## Gallus gallus MCM6 – DNA helicase [Q5ZKR8]

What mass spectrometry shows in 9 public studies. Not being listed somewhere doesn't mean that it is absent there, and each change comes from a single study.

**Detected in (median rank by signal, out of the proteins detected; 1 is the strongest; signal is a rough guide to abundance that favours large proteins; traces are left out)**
bursa of Fabricius (Gallus gallus with Reticuloendotheliosis virus)	no. 180 of 5600 (1 study)
DT40 cells	no. 290 of 5100 (2 studies, 180 to 390)
midbrain	no. 640 of 5800 (1 study)
chondrogenic micromass culture	no. 660 of 5900 (1 study)
skeletal muscle	no. 520 of 1000 (1 study)
liver	no. 1700 of 3300 (2 studies, 640 to 2800)
brain	no. 2900 of 6300 (1 study)

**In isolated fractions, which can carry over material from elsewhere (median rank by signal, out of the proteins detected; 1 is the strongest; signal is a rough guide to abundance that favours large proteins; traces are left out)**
DT40 cells, chromatin	no. 52 of 4200 (1 study)

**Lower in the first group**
chondrogenic micromass cultures from chicken embryonic limb bud chondroprogenitor cells; day 15 vs day 1 of chondrogenic culture: 12x (n=3)
chondrogenic micromass cultures from chicken embryonic limb bud chondroprogenitor cells; day 6 vs day 1 of chondrogenic culture: 8x (n=3)

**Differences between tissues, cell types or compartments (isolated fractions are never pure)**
Gallus gallus embryo cells; migrasomes (collagen) vs cell body: 1.4x lower (n=3)
Gallus gallus embryo cells; migrasomes (trypsin) vs cell body: 1.3x lower (n=2)